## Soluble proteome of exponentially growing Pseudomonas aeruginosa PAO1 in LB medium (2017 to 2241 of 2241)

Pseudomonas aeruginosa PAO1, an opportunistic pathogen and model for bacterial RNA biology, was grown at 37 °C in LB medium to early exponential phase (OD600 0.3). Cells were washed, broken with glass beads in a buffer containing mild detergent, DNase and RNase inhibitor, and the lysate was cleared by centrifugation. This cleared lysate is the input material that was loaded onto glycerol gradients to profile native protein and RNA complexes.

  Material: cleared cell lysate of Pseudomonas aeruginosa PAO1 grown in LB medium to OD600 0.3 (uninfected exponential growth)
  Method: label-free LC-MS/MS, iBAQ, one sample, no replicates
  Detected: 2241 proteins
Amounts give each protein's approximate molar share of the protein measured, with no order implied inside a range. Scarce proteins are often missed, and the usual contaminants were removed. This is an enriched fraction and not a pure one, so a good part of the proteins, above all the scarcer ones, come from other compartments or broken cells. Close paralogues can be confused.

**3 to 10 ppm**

| gene | protein id | name |
| --- | --- | --- |
| aat | Q9I0M1 | Leucyl/phenylalanyl-tRNA--protein transferase |
| aer | Q9I3F6 | Methyl-accepting chemotaxis protein Aer |
| argE | Q9HTY4 | Acetylornithine deacetylase |
| cbpA | Q9HV93 | cAMP-binding protein A |
| cobB | Q9I471 | Hydrogenobyrinate a,c-diamide synthase |
| cobQ | Q9I467 | Cobyric acid synthase |
| exsA | P26993 | HTH-type transcriptional regulator ExsA |
| fadH1 | Q9HZB6 | 2,4-dienoyl-CoA reductase FadH1 |
| ftsI | G3XD46 | Peptidoglycan D,D-transpeptidase FtsI |
| gbuA | Q9I3S3 | Guanidinobutyrase |
| gntR | Q9I1F6 | HTH-type transcriptional regulator GntR |
| gph1 | Q9S586 | Phosphoglycolate phosphatase 1 |
| hutH | Q9HU85 | Histidine ammonia-lyase |
| hutI | Q9HU91 | Imidazolonepropionase |
| ldcA | Q9I2S7 | Lysine decarboxylase LdcA |
| mcpB | Q9I6V6 | Methyl-accepting chemotaxis protein McpB |
| mcpK | Q9HUB1 | Methyl-accepting chemotaxis protein McpK |
| metR | Q9HY39 | HTH-type transcriptional regulator MetR |
| motA | Q9HUL1 | Chemotaxis protein MotA |
| mrcB | G3XD31 | Penicillin-binding protein 1B |
| PA0720 | Q9I5K8 | Helix destabilizing protein of bacteriophage Pf1 |
| PA0863 | Q9I578 | Probable oxidoreductase |
| PA0968 | Q9I4Z5 | 4HBT domain-containing protein |
| PA1023 | Q9I4V1 | Probable short-chain dehydrogenase |
| PA1112 | Q9I4M3 | GSDH domain-containing protein |
| PA1222 | Q9I4B6 | Membrane-bound lytic murein transglycosylase A |
| PA1241 | Q9I497 | Probable transcriptional regulator |
| PA1296 | Q9I448 | Probable 2-hydroxyacid dehydrogenase |
| PA1441 | Q9I3Q6 | Flg_hook domain-containing protein |
| PA1494 | Q9I3L8 | Mucoidy inhibitor MuiA |
| PA1504 | Q9I3K8 | Probable transcriptional regulator |
| PA1752 | Q9I2Y5 | 2-dehydropantoate 2-reductase |
| PA2110 | Q9I205 | AHS2 domain-containing protein |
| PA2184 | Q9I1T1 | DUF892 domain-containing protein |
| PA2540 | Q9I0U4 | Bifunctional alpha/beta hydrolase/class I SAM-dependent methyltransferase |
| PA2660 | Q9I0H8 | Patatin-like phospholipase family protein |
| PA2694 | Q9I0E8 | Probable thioredoxin |
| PA2895 | Q9HZV2 | Anti-sigma factor SbrR |
| PA2942 | Q9HZQ5 | Probable magnesium chelatase |
| PA2949 | G3XCU7 | Probable lipase |
| PA3023 | Q9HZI3 | Probable lipid kinase YegS-like |
| PA3054 | Q9HZF4 | Peptidase_M14 domain-containing protein |
| PA3277 | Q9HYW4 | Probable short-chain dehydrogenase |
| PA3683 | Q9HXV7 | DUF72 domain-containing protein |
| PA3858 | Q9HXE8 | Probable amino acid-binding protein |
| PA3908 | Q9HXA5 | Imm52 domain-containing protein |
| PA3924 | Q9HX89 | Probable medium-chain acyl-CoA ligase |
| PA4157 | Q9HWM4 | Probable transcriptional regulator |
| PA4218 | Q9HWG8 | Probable transporter |
| PA4618 | Q9HVH3 | XdhC family protein |
| PA4784 | Q9HV24 | Probable transcriptional regulator |
| PA5008 | G3XD48 | Heptose kinase |
| PA5074 | Q9HUA9 | Probable ATP-binding component of ABC transporter |
| PA5136 | Q9HU48 | Exo-alpha-sialidase |
| PA5234 | Q9HTV6 | Probable oxidoreductase |
| pmrB | Q9HV31 | Sensor protein kinase PmrB |
| pncB2 | Q9HW26 | Nicotinate phosphoribosyltransferase 2 |
| sbcD | Q9HWB9 | Nuclease SbcCD subunit D |
| sdaA | Q9I139 | L-serine dehydratase |
| selA | Q9HV01 | L-seryl-tRNA(Sec) selenium transferase |
| tatB | Q9HUB4 | Sec-independent protein translocase protein TatB |
| tolA | P50600 | Tol-Pal system protein TolA |
| tssA1 | Q9I750 | Type VI secretion system component TssA1 |
| waaA | Q9HUH7 | 3-deoxy-D-manno-octulosonic acid transferase |
| wspC | Q9HXT5 | Probable biofilm formation methyltransferase WspC |
| xseA | Q9HXL8 | Exodeoxyribonuclease 7 large subunit |
| ydiU | Q9HUE6 | Protein nucleotidyltransferase YdiU |

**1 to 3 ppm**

| symbol | protein id | protein |
| --- | --- | --- |
| ampD | G3XCW9 | Beta-lactamase expression regulator AmpD |
| aph | Q9HWR2 | Aminoglycoside 3-phosphotransferase |
| arnD | Q9HY62 | Probable 4-deoxy-4-formamido-L-arabinose-phosphoundecaprenol deformylase ArnD |
| aruH | Q9HUI9 | Arginine--pyruvate transaminase AruH |
| calB | Q9I6C8 | Probable coniferyl aldehyde dehydrogenase |
| chpB | G3XD63 | Probable methylesterase |
| cobN | Q9HZQ3 | Aerobic cobaltochelatase subunit CobN |
| cobT | Q9I465 | Nicotinate-nucleotide--dimethylbenzimidazole phosphoribosyltransferase |
| dgcP | Q9HT84 | Diguanylate cyclase DgcP |
| estX | Q9I2W8 | EstX |
| flgK | Q9I4P3 | Flagellar hook-associated protein 1 |
| fliI | Q9I4N1 | Flagellum-specific ATP synthase |
| gacS | G3XD98 | Histidine kinase |
| hpcG | Q9HWQ4 | 2-oxo-hept-3-ene-1,7-dioate hydratase |
| lasB | P14756 | Elastase |
| ldh | Q9HYI7 | Leucine dehydrogenase |
| lptD | Q9I5U2 | LPS-assembly protein LptD |
| mcpN | Q9I055 | Methyl-accepting chemotaxis protein McpN |
| miaA | Q9HUL9 | tRNA dimethylallyltransferase |
| mifR | Q9HT62 | MifR |
| mltF | Q9HXN1 | Membrane-bound lytic murein transglycosylase F |
| moaA2 | Q9I3K7 | GTP 3',8-cyclase 2 |
| mobA | O68799 | Molybdenum cofactor guanylyltransferase |
| motB | Q9HUL2 | Chemotaxis protein MotB |
| mraY | Q9HVZ8 | Phospho-N-acetylmuramoyl-pentapeptide-transferase |
| mutY | Q9HU37 | Adenine DNA glycosylase |
| napA | Q9I4G3 | Periplasmic nitrate reductase |
| PA0007 | Q9I7B9 | Cytochrome c domain-containing protein |
| PA0057 | Q9I775 | Lactamase_B domain-containing protein |
| PA0078 | Q9I754 | OmpA-like domain-containing protein |
| PA0120 | Q9I712 | Probable transcriptional regulator |
| PA0144 | Q9I6Y8 | Nucleoside 2-deoxyribosyltransferase |
| PA0487 | Q9I631 | Probable molybdenum transport regulator |
| PA0496 | Q9I622 | AHS2 domain-containing protein |
| PA0533 | Q9I603 | Probable transcriptional regulator |
| PA0549 | Q9I5Y7 | Uncharacterized protein |
| PA0559 | Q9I5X7 | NAD(P)/FAD-dependent oxidoreductase |
| PA0657 | Q9I5R4 | Probable ATPase |
| PA0667 | Q9I5Q4 | LysM domain-containing protein |
| PA0747 | Q9I5I2 | Probable aldehyde dehydrogenase |
| PA0799 | Q9I5D9 | Probable helicase |
| PA1110 | Q9I4M5 | S4 RNA-binding domain-containing protein |
| PA1139 | Q9I4J6 | SCP domain-containing protein |
| PA1383 | Q9I3W1 | Uncharacterized protein |
| PA1397 | Q9I3U7 | Probable two-component response regulator |
| PA1470 | Q9I3P2 | Probable short-chain dehydrogenase |
| PA1601 | Q9I3C0 | Probable aldehyde dehydrogenase |
| PA1627 | Q9I395 | Probable transcriptional regulator |
| PA1662 | Q9I363 | Probable ClpA/B-type protease |
| PA1734 | Q9I303 | Cytochrome c domain-containing protein |
| PA1736 | Q9I301 | Probable acyl-CoA thiolase |
| PA1807 | Q9I2T7 | Probable ATP-binding component of ABC transporter |
| PA1880 | Q9I2L7 | Probable oxidoreductase |
| PA2063 | Q9I252 | DUF2235 domain-containing protein |
| PA2067 | Q9I248 | Probable hydrolase |
| PA2072 | Q9I243 | Bifunctional diguanylate cyclase/phosphodiesterase |
| PA2332 | Q9I1E6 | Probable transcriptional regulator |
| PA2393 | Q9I187 | Probable dipeptidase |
| PA2402 | Q9I179 | Probable non-ribosomal peptide synthetase |
| PA2414 | Q9I167 | L-sorbosone dehydrogenase |
| PA2462 | Q9I120 | Haemagg_act domain-containing protein |
| PA2551 | Q9I0T3 | Probable transcriptional regulator |
| PA2572 | Q9I0R4 | Probable two-component response regulator |
| PA2601 | Q9I0N6 | Probable transcriptional regulator |
| PA2699 | Q9I0E3 | Amidohydro_3 domain-containing protein |
| PA3122 | Q9HZA2 | Probable transcriptional regulator |
| PA3128 | Q9HZ96 | Probable short-chain dehydrogenase |
| PA3327 | Q9HYR8 | Probable non-ribosomal peptide synthetase |
| PA3350 | Q9HYP6 | Flagella basal body P-ring formation protein FlgA |
| PA3690 | Q9HXV0 | Probable metal-transporting P-type ATPase |
| PA3733 | Q9HXQ9 | CoA transferase |
| PA3758 | Q9HXN7 | Probable N-acetylglucosamine-6-phosphate deacetylase |
| PA3789 | G3XCX0 | PepSY domain-containing protein |
| PA3848 | Q9HXF8 | C4-dicarboxylate ABC transporter substrate-binding protein |
| PA3856 | Q9HXF0 | SnoaL-like domain-containing protein |
| PA3919 | Q9HX94 | PINc domain-containing protein |
| PA4032 | Q9HWZ5 | Probable two-component response regulator |
| PA4100 | Q9HWS8 | Probable dehydrogenase |
| PA4131 | Q9HWQ0 | Probable iron-sulfur protein |
| PA4132 | Q9HWP9 | HTH gntR-type domain-containing protein |
| PA4180 | Q9HWK1 | Probable acetolactate synthase large subunit |
| PA4185 | Q9HWJ6 | Probable transcriptional regulator |
| PA4502 | Q9HVR9 | Probable binding protein component of ABC transporter |
| PA4633 | Q9HVF8 | Probable chemotaxis transducer |
| PA4780 | Q9HV28 | Non-specific serine/threonine protein kinase |
| PA4793 | Q9HV15 | DUF4136 domain-containing protein |
| PA5029 | Q9HUE0 | Probable transcriptional regulator |
| PA5075 | Q9HUA8 | Probable permease of ABC transporter |
| PA5113 | Q9HU71 | DUF3999 domain-containing protein |
| PA5149 | Q9HU35 | Oxidoreductase |
| PA5152 | Q9HU32 | Probable ATP-binding component of ABC transporter |
| PA5159 | Q9HU25 | Multidrug resistance protein |
| PA5177 | Q9HU12 | Probable hydrolase |
| PA5188 | Q9HU01 | Probable 3-hydroxyacyl-CoA dehydrogenase |
| PA5247 | Q9HTU7 | UPF0178 protein PA5247 |
| PA5295 | Q9HTQ9 | cyclic-guanylate-specific phosphodiesterase |
| PA5376 | Q9HTI8 | Probable ATP-binding component of ABC transporter |
| PA5428 | Q9HTD8 | Probable transcriptional regulator |
| PA5524 | Q9HT49 | Probable short-chain dehydrogenase |
| pctA | G3XD24 | Methyl-accepting chemotaxis protein PctA |
| phaC1 | G3XCV5 | Poly(3-hydroxyalkanoic acid) synthase 1 |
| phaG | Q51553 | (R)-3-hydroxydecanoyl-ACP:CoA transacylase |
| phoQ | Q9I4F8 | Two-component sensor PhoQ |
| phzM | Q9HWH2 | Phenazine-1-carboxylate N-methyltransferase |
| pilK | G3XCT5 | Protein-glutamate O-methyltransferase |
| pilX | Q9HVM9 | Type 4 fimbrial biogenesis protein PilX |
| piuC | Q9HVQ7 | PKHD-type hydroxylase PiuC |
| ppc | Q9HXV3 | Phosphoenolpyruvate carboxylase |
| ppkA | Q9I758 | Non-specific serine/threonine protein kinase |
| pqsE | P20581 | 2-aminobenzoylacetyl-CoA thioesterase |
| pqsL | Q9HWJ1 | Probable FAD-dependent monooxygenase |
| priA | Q9HUC9 | Primosomal protein N |
| pslG | Q9I1N2 | PslG |
| pslI | Q9I1N0 | PslI |
| putP | Q9I5F5 | Sodium/proline symporter |
| pvdJ | Q9I181 | PvdJ |
| pxpA2 | Q9I203 | 5-oxoprolinase subunit A 2 |
| rbsB | Q9I2F8 | D-ribose/D-allose-binding protein |
| recF | Q9I7C3 | DNA replication and repair protein RecF |
| recG | Q9HTL3 | ATP-dependent DNA helicase RecG |
| recN | Q9HV41 | DNA repair protein RecN |
| rhlB | Q9HXE5 | ATP-dependent RNA helicase RhlB |
| rlpA | Q9X6V6 | Endolytic peptidoglycan transglycosylase RlpA |
| sbcC | Q9HWB8 | Nuclease SbcCD subunit C |
| smc | Q9I3I6 | Chromosome partition protein Smc |
| tag | Q9I7B6 | DNA-3-methyladenine glycosidase I |
| tla3 | Q9I6N0 | Type VI lipase adapter protein Tla3 |
| tssK1 | Q9I753 | Type VI secretion system baseplate component TssK1 |

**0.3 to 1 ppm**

| gene name | protein id | protein |
| --- | --- | --- |
| aceK | Q9I3W8 | Isocitrate dehydrogenase kinase/phosphatase |
| ambB | Q9I1H0 | AMB antimetabolite synthetase AmbB |
| amgS | Q9HTZ0 | Histidine kinase |
| atsA | P51691 | Arylsulfatase |
| bglX | Q9I311 | Periplasmic beta-glucosidase |
| dnaG | Q9I5W0 | DNA primase |
| fgtA | Q9I4N8 | Flagellar glycosyl transferase, FgtA |
| flgH | Q9I4P6 | Flagellar L-ring protein |
| glnD | Q9Z9H0 | Bifunctional uridylyltransferase/uridylyl-removing enzyme |
| PA0308 | Q9I6I3 | Hydrolase_4 domain-containing protein |
| PA0658 | Q9I5R3 | Probable short-chain dehydrogenase |
| PA2728 | Q9I0B4 | AAA_12 domain-containing protein |
| PA2899 | Q9HZU8 | Probable transcriptional regulator |
| PA2958 | Q9HZP0 | Aminotran_5 domain-containing protein |
| PA3187 | Q9HZ51 | Probable ATP-binding component of ABC transporter |
| PA3329 | Q9HYR6 | Condensation domain-containing protein |
| PA3892 | Q9HXC1 | Biotin_lipoyl_2 domain-containing protein |
| PA4358 | Q9HW43 | Ferrous iron transport protein B |
| PA4362 | Q9HW39 | Sacchrp_dh_NADP domain-containing protein |
| PA4827 | Q9HUY3 | Arylamine N-acetyltransferase |
| PA5103 | Q9HU80 | OpuAC domain-containing protein |
| PA5506 | Q9HT67 | HTH rpiR-type domain-containing protein |
| pchA | Q51508 | Salicylate biosynthesis isochorismate synthase |
| pvdD | Q9I182 | Pyoverdine synthetase D |
| recB | Q9HWB6 | RecBCD enzyme subunit RecB |
| tlpQ | Q9I0I4 | Methyl-accepting chemotaxis protein TlpQ |

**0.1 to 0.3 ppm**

| gene name | protein id | description |
| --- | --- | --- |
| morA | Q9HVI8 | Motility regulator |
| PA1997 | Q9I2B2 | Probable AMP-binding enzyme |
| PA3866 | Q9HXE0 | Pyocin protein |

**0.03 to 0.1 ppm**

| gene | accession | protein |
| --- | --- | --- |
| pvdL | Q9I157 | PvdL |